Title: Lamp2, Lysosome-associated membrane glycoprotein 2, Mus musculus (entries 1 to 254 of 509)

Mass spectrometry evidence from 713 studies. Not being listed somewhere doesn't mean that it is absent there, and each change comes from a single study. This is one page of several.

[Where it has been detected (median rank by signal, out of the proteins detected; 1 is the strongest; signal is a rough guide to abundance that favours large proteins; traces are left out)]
  mast cells; #37 of 6600 (1 study)
  macrophages; #39 of 5500 (2 studies, 18 to 60)
  nucleus pulposus; #54 of 4300 (1 study)
  GT1-7 cells; #58 of 3700 (1 study)
  lymph node fibroblastic reticular cells; #61 of 2800 (1 study)
  3T3-L1 adipocytes; #70 of 3000 (1 study)
  Hoxb8-derived neutrophils; #99 of 3900 (1 study)
  tenocytes; #120 of 6200 (1 study)
  renal proximal tubule cells; #78 of 2000 (1 study)
  Hoxb8-derived macrophages; #150 of 5100 (2 studies, 60 to 250)
  C2C12 cells; #170 of 6100 (2 studies, 160 to 180)
  pancreatic cancer cells; #200 of 7100 (1 study)
  forearm bone; #210 of 6400 (1 study)
  IMG microglial cells; #240 of 7700 (2 studies, 190 to 290)
  pelvis; #210 of 6100 (1 study)
  preosteoclasts; #210 of 5600 (1 study)
  AML12 cells; #210 of 4100 (3 studies, 200 to 550)
  cultured microglia; #280 of 7000 (1 study)
  liver endothelial cells; #220 of 4100 (1 study)
  calvaria; #240 of 4600 (1 study)
  cortical thymic epithelial cells; #210 of 2900 (1 study)
  pericytes; #280 of 5000 (1 study)
  spinal cord macrophages; #360 of 8400 (1 study)
  hepatoma cells; #380 of 8600 (1 study)
  MIN6 cells; #310 of 5600 (2 studies, 250 to 380)
  gonadal white adipocytes; #380 of 7600 (1 study)
  bone marrow-derived macrophages; #260 of 3600 (13 studies, middle half 200 to 330)
  pulmonary artery smooth muscle cells; #210 of 2200 (1 study)
  reprogrammed hepatocytes; #280 of 3800 (1 study)
  femur; #280 of 3700 (2 studies, 160 to 400)
  bone marrow-derived macrophages (Mus musculus with Mycobacterium avium); #220 of 2100 (1 study)
  hippocampal neurons; #410 of 7300 (2 studies, 190 to 630)
  pancreatic islets; #380 of 5700 (6 studies, 24 to 1000)
  peritoneal macrophages; #440 of 6800 (1 study)
  liver-recruited macrophages; #370 of 4600 (1 study)
  kidney glomerulus; #520 of 8800 (1 study)
  astrocytes; #470 of 6800 (2 studies, 380 to 550)
  MEF cells; #410 of 5100 (1 study)
  C2C12 myotubes; #360 of 3700 (4 studies, 81 to 2500)
  podocytes; #450 of 5500 (2 studies, 170 to 730)
  cancer-associated fibroblasts; #470 of 5500 (1 study)
  peritoneal mast cells; #430 of 4700 (1 study)
  cortical cultures; #420 of 4200 (1 study)
  pluripotent stem cells; #550 of 7000 (1 study)
  saliva; #350 of 2700 (1 study)
  skin fibroblasts; #490 of 5400 (1 study)
  microglia; #500 of 5600 (10 studies, middle half 240 to 880)
  kidney tubules; #520 of 6100 (2 studies, 500 to 550)
  cecal submucosal edema; #310 of 2100 (1 study)
  primary hepatocytes; #500 of 4900 (2 studies, 260 to 730)
  cortical cultures (Mus musculus with Human alphaherpesvirus 1); #460 of 4100 (1 study)
  primary myoblasts; #520 of 5000 (2 studies, 270 to 760)
  intestinal crypt (Paneth cell-enriched); #230 of 1000 (1 study)
  Hepa 1-6 cells; #580 of 6100 (2 studies, 320 to 820)
  embryonic fibroblasts; #500 of 4500 (24 studies, middle half 340 to 1100)
  spinal cord stem cell cultures; #520 of 4900 (1 study)
  splenic red pulp macrophages; #600 of 6400 (1 study)
  paw skin; #630 of 6900 (2 studies)
  blood myeloid cells; #590 of 6000 (1 study)
  BV-2 cells; #620 of 6000 (5 studies, 180 to 2600)
  Hoxb8 progenitor cells; #550 of 4800 (1 study)
  urine; #200 of 610 (4 studies, 110 to 370)
  J774A.1 cells; #640 of 5900 (1 study)
  visceral adipose tissue; #660 of 6300 (2 studies, 510 to 810)
  bone marrow-derived dendritic cells (Mus musculus with Murine coronavirus); #430 of 2600 (1 study)
  bone marrow-derived dendritic cells; #460 of 2900 (2 studies, 350 to 560)
  jejunum; #660 of 5400 (3 studies, 380 to 1200)
  lineage-negative bone marrow cells; #570 of 4000 (1 study)
  leukemia stem cells; #700 of 6100 (2 studies, 350 to 1000)
  intestine; #710 of 6000 (4 studies, 200 to 1900)
  back skin dermis; #400 of 1900 (1 study)
  pancreas; #790 of 7400 (2 studies, 600 to 980)
  cerebrospinal fluid; #400 of 1800 (5 studies, 320 to 620)
  bone marrow neutrophils; #580 of 3700 (4 studies, 350 to 1100)
  CLU177 cells; #620 of 4100 (1 study)
  Paneth cells (Mus musculus with Salmonella enterica); #660 of 4600 (1 study)
  hippocampal slice culture; #410 of 1800 (1 study)
  skin; #520 of 2600 (4 studies, 350 to 540)
  cornea; #320 of 1000 (2 studies, 240 to 400)
  gonadal adipose tissue; #810 of 6400 (1 study)
  subcutaneous white adipose tissue; #800 of 6100 (3 studies, 730 to 1400)
  ascites; #400 of 1500 (2 studies, 340 to 460)
  hepatocytes; #750 of 5300 (4 studies, 200 to 1700)
  blood serum; #290 of 790 (2 studies, 210 to 380)
  periodontal ligament; #240 of 500 (1 study)
  small intestine; #880 of 6900 (1 study)
  bEnd.3 cells; #780 of 5300 (2 studies, 690 to 870)
  peritoneal exudate cells; #740 of 4700 (1 study)
  dorsal root ganglion; #960 of 7900 (3 studies, 870 to 2000)
  thymus; #960 of 7800 (3 studies, 700 to 2200)
  muscle stem cells; #840 of 5900 (2 studies, 580 to 1100)
  thoracic aorta; #980 of 7900 (1 study)
  sciatic nerve; #890 of 6400 (5 studies, 750 to 1400)
  Paneth cells; #760 of 4600 (1 study)
  lung neutrophils; #710 of 4000 (2 studies, 500 to 920)
  Pfa1 cells; #720 of 4100 (1 study)
  hematopoietic progenitor cells; #920 of 6600 (1 study)
  RAW264.7 cells; #700 of 3800 (6 studies, 67 to 1300)
  small intestine epithelium; #740 of 4200 (2 studies, 560 to 920)
  immortalized bone marrow-derived macrophages; #770 of 4400 (5 studies, 680 to 1500)
  liver; #800 of 4800 (86 studies, middle half 590 to 1400)
  subcutaneous adipose tissue; #930 of 6200 (2 studies, 910 to 940)
  blood plasma; #350 of 840 (9 studies, middle half 260 to 390)
  spleen; #950 of 6300 (12 studies, middle half 910 to 1200)
  bone marrow monocytes; #770 of 4100 (1 study)
  NCU10K cells; #730 of 3600 (1 study)
  ear dermis; #540 of 2000 (1 study)
  NIH-3T3 cells; #820 of 4600 (8 studies, middle half 650 to 1300)
  monocytic MDSCs; #530 of 1900 (1 study)
  bone marrow; #650 of 2600 (5 studies, 190 to 960)
  preMegE bone marrow progenitors; #840 of 4200 (1 study)
  intestinal epithelial cells; #1100 of 7300 (1 study)
  lung; #940 of 5000 (18 studies, middle half 700 to 1800)
  superior mesenteric artery; #670 of 2400 (1 study)
  Y1 cells; #790 of 3400 (1 study)
  glomerulus; #880 of 4200 (5 studies, 650 to 1700)
  Renca cells; #410 of 920 (1 study)
  EpH4 cells; #580 of 1800 (1 study)
  gonadal white adipose tissue; #450 of 1000 (1 study)
  intestinal villus; #440 of 1000 (1 study)
  reticulocytes; #620 of 1900 (1 study)
  stomach; #1200 of 7700 (3 studies, 800 to 1500)
  pancreatic epithelial cells; #1000 of 5400 (1 study)
  MutuDC cells; #1100 of 6400 (1 study)
  cornea (Mus musculus with Homo sapiens); #410 of 830 (1 study)
  N9 microglia; #1100 of 6300 (1 study)
  sublingual gland; #900 of 3900 (1 study)
  blood basophils; #880 of 3700 (1 study)
  liver sinusoidal endothelial cells; #1200 of 6500 (1 study)
  intestinal organoids; #980 of 4600 (3 studies, 810 to 1800)
  AML cells; #1100 of 5600 (1 study)
  TtT/GF cells; #640 of 2000 (1 study)
  sperm; #960 of 4200 (3 studies, 730 to 1600)
  kidney; #1100 of 5100 (27 studies, middle half 720 to 1500)
  ovary; #1200 of 6900 (2 studies, 1200 to 1300)
  calvarial osteoblasts; #1000 of 4800 (1 study)
  gastric epithelial cells; #990 of 4400 (1 study)
  mesangial cells; #890 of 3500 (1 study)
  brain endothelial cells; #920 of 3700 (6 studies, 440 to 1600)
  testis; #1100 of 5500 (8 studies, middle half 980 to 1500)
  soleus muscle; #1000 of 4500 (6 studies, 560 to 1400)
  bronchoalveolar lavage fluid; #660 of 1900 (2 studies, 370 to 950)
  γδT17 cells; #1200 of 6100 (1 study)
  cardiomyocytes; #1200 of 5800 (2 studies, 960 to 1400)
  forebrain; #1400 of 7600 (1 study)
  trachea; #580 of 1300 (1 study)
  skeletal muscle endothelial cells; #460 of 810 (1 study)
  epididymal white adipose tissue; #1100 of 4800 (5 studies, 640 to 3100)
  lung endothelial cells; #490 of 900 (1 study)
  aorta; #1000 of 4000 (4 studies, 820 to 1500)
  prostate; #910 of 3100 (2 studies, 880 to 940)
  LM3 cells; #1200 of 5800 (1 study)
  adipose tissue; #1300 of 6500 (1 study)
  colon epithelial cells; #1100 of 4700 (5 studies, 930 to 4000)
  glomerular endothelial cells; #1100 of 4000 (1 study)
  muscle-tendon junction; #990 of 3400 (1 study)
  Ba/F3 cells; #1200 of 4900 (3 studies, 960 to 1700)
  iKras PDAC cells; #1200 of 5100 (1 study)
  cardiac endothelial cells; #790 of 2100 (1 study)
  immortalized macrophages; #1000 of 3400 (2 studies, 770 to 1300)
  alveolar type 2 cells; #1100 of 3700 (1 study)
  Neuro-2a cells; #1300 of 5200 (4 studies, 240 to 2600)
  Hoxb8-FL cells; #900 of 2600 (1 study)
  brown adipose tissue; #1200 of 4600 (9 studies, middle half 950 to 1400)
  forebrain excitatory neurons; #1200 of 4700 (1 study)
  heart endothelial cells; #520 of 820 (1 study)
  granulosa cells; #1000 of 3200 (1 study)
  cortico-hippocampal neurons; #1100 of 3800 (1 study)
  BMA3.1A7 cells; #1400 of 5500 (1 study)
  morula; #1000 of 3300 (3 studies, 860 to 1900)
  orthotopic ovarian tumor; #570 of 930 (1 study)
  forepaw; #1100 of 3500 (1 study)
  cortical neurons; #1300 of 4900 (9 studies, middle half 710 to 2000)
  natural killer cells; #1300 of 4600 (2 studies, 830 to 1700)
  intestinal smooth muscle; #590 of 960 (1 study)
  MPC3 cells; #960 of 2500 (1 study)
  suprachiasmatic nucleus; #740 of 1500 (1 study)
  preCFU-E bone marrow progenitors; #1300 of 4400 (1 study)
  neuroblastoma tumor; #1800 of 8200 (2 studies, 1500 to 2000)
  neural stem cells; #1200 of 3600 (4 studies, 530 to 2500)
  synovial fluid; #870 of 2000 (1 study)
  aortic root; #980 of 2400 (1 study)
  back skin; #1200 of 3600 (1 study)
  submandibular gland; #1300 of 3900 (1 study)
  cortical astrocytes; #1300 of 3900 (2 studies, 630 to 2000)
  circle of Willis; #1300 of 4000 (1 study)
  fibroblasts; #1700 of 6400 (2 studies, 1200 to 2200)
  cultured hippocampal neurons; #1400 of 4400 (1 study)
  Pfa1 embryonic fibroblasts; #950 of 1900 (1 study)
  tendon; #1200 of 3000 (2 studies, 1100 to 1300)
  heart infarct border zone; #1200 of 2900 (1 study)
  ileum; #1700 of 6100 (1 study)
  tibialis anterior muscle; #1200 of 3000 (1 study)
  skeletal muscle; #1300 of 3600 (11 studies, middle half 1100 to 1700)
  pancreatic ductal adenocarcinoma xenograft (Homo sapiens with Mus musculus); #1200 of 2800 (1 study)
  colon; #1300 of 3400 (11 studies, middle half 870 to 1600)
  bone marrow inflammatory monocytes; #1900 of 6700 (1 study)
  large intestine; #2000 of 7300 (1 study)
  B16 cells; #1700 of 5600 (1 study)
  blood progenitor cells; #2100 of 8300 (1 study)
  blastocyst; #1500 of 4200 (3 studies, 1100 to 2300)
  cardiac outflow tract; #1800 of 6200 (1 study)
  lung tumor; #1700 of 5000 (2 studies, 1100 to 2200)
  lung fibroblasts; #2000 of 7100 (1 study)
  heart; #1500 of 3700 (26 studies, middle half 1100 to 1800)
  left ventricle; #1700 of 4900 (4 studies, 920 to 2500)
  right atrium; #1800 of 5500 (2 studies)
  marginal zone B cells; #1700 of 4900 (1 study)
  splenic marginal zone B cells; #1700 of 4900 (1 study)
  activated splenocytes; #1700 of 5000 (1 study)
  cecal contents (microbial community with Mus musculus); #1000 of 1800 (1 study)
  left atrium; #1800 of 5300 (2 studies, 1600 to 1900)
  colon epithelium (Mus musculus with Citrobacter rodentium); #2000 of 6300 (1 study)
  small cell lung cancer cells; #1900 of 5700 (1 study)
  brainstem; #1800 of 5000 (2 studies, 1200 to 2300)
  somites; #2200 of 7500 (1 study)
  spinal cord neural stem cells; #1900 of 5400 (1 study)
  KP-1 cells; #1500 of 3600 (1 study)
  RAW264.7 cells (Mus musculus with Streptococcus suis); #1400 of 2800 (1 study)
  oocytes and preimplantation embryos; #1300 of 2600 (1 study)
  activated B cells; #2300 of 7800 (2 studies, 2100 to 2500)
  spermatogonia; #2000 of 5900 (2 studies, 1900 to 2200)
  LLC cells; #1900 of 5500 (1 study)
  RIL-175 cells; #1200 of 1900 (1 study)
  distal colon; #2000 of 6000 (1 study)
  neural retina; #2100 of 6200 (2 studies, 1800 to 2400)
  anterior presomitic mesoderm; #2400 of 7500 (1 study)
  MH22a cells; #2200 of 6300 (1 study)
  spleen B cells; #2100 of 5900 (2 studies, 1900 to 2300)
  T cells; #2100 of 6100 (3 studies, 2000 to 2300)
  proximal colon; #2100 of 5900 (1 study)
  posterior presomitic mesoderm; #2500 of 7400 (1 study)
  muscle; #1700 of 3500 (2 studies, 1300 to 2100)
  kidney medullary cells; #1900 of 4200 (1 study)
  diaphragm; #2300 of 6100 (1 study)
  E0771 cells; #2200 of 6000 (1 study)
  embryonic stem cells; #2000 of 4900 (16 studies, middle half 1700 to 2700)
  embryo head; #2500 of 7400 (1 study)
  lens; #1600 of 3100 (2 studies)
  head; #2300 of 5800 (1 study)
  rectus femoris muscle; #1600 of 2700 (1 study)
  cytotoxic T cells; #2400 of 6600 (5 studies, 2200 to 3700)
  ML-1 cells; #2500 of 7000 (1 study)
  retina; #2100 of 4800 (7 studies, 1800 to 3000)
  olfactory bulb; #1600 of 2800 (1 study)
  osteoclasts; #1800 of 3400 (1 study)
  cerebellum; #2400 of 6000 (5 studies, 1400 to 3900)
  CT26 cells; #1400 of 2100 (1 study)
  embryo; #2400 of 5700 (1 study)
  KPK cells; #1900 of 3700 (1 study)
  motor cortex; #1400 of 2100 (1 study)
  glomeruli; #3100 of 9700 (1 study)
  oocytes; #2200 of 4700 (2 studies, 2000 to 2300)
  cortex; #2300 of 5400 (2 studies)